## HexCer 18:1;O2/24:2

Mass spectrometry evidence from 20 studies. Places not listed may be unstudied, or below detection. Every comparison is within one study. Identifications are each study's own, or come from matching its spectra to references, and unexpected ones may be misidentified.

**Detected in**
• liver (Mus musculus) | 5 studies
• ear skin (Mus musculus) | 2 studies
• cerebrum (Mus musculus) | 2 studies
• blood plasma (Homo sapiens) | 1 study
• bone (Homo sapiens) | 1 study
• superior frontal grey matter (Homo sapiens) | 1 study
• superior frontal white matter (Homo sapiens) | 1 study
• superior parietal grey matter (Homo sapiens) | 1 study
• superior parietal white matter (Homo sapiens) | 1 study
• MIA PaCa-2 cells (Homo sapiens) | 1 study
• temporal cortex (Brodmann area 38) (Homo sapiens) | 1 study
• dorsolateral prefrontal cortex (Homo sapiens) | 1 study
• adrenal gland (Mus musculus) | 1 study
• brain (Mus musculus) | 1 study
• brown adipose tissue (Mus musculus) | 1 study
• skeletal muscle (Mus musculus) | 1 study
• cerebral cortex (Mus musculus) | 1 study
• cerebellum (Mus musculus) | 1 study
• hippocampus (Mus musculus) | 1 study
• hypothalamus (Mus musculus) | 1 study
• medulla (Mus musculus) | 1 study
• midbrain (Mus musculus) | 1 study
• olfactory bulb (Mus musculus) | 1 study
• pons (Mus musculus) | 1 study
• thalamus (Mus musculus) | 1 study
• basal ganglia (Mus musculus) | 1 study
• lung airways (Mus musculus) | 1 study
• blood plasma (Mus musculus) | 1 study
• lung (Mus musculus) | 1 study
• liver tumor (Mus musculus) | 1 study
• spinal cord (Mus musculus) | 1 study
• bone marrow-derived macrophages (Mus musculus) | 1 study

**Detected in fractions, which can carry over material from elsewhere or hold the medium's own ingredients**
• skeletal muscle, mitochondria (Mus musculus) | 1 study

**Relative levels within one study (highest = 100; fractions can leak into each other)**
• Mus musculus: thalamus 100, basal ganglia 98, cerebral cortex 97, hypothalamus 96, down to olfactory bulb 23

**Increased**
• lauric acid-rich diet vs normal chow, both with vehicle, in plasma of female mice with experimental autoimmune encephalomyelitis: 1.6-fold (n=9)
• house dust mite sensitization vs saline, filtered air, in microdissected lung airways of adult female BALB/c mice: 2.9-fold (n=8)

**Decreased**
• sulfatide deficiency vs control, in cerebrum of adult CST fl/fl mice: 1.6-fold (n=6)
• sulfatide deficiency vs control, both Trem2 knockout, in cerebrum of adult CST fl/fl mice: 1.9-fold (n=4)

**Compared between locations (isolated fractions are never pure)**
• cerebellum vs cerebral cortex, in brain regions of 92-week-old wild-type C57BL/6N mice: 2.4-fold lower (n=16)
• olfactory bulb vs cerebral cortex, in brain regions of 92-week-old wild-type C57BL/6N mice: 3.7-fold lower (n=15)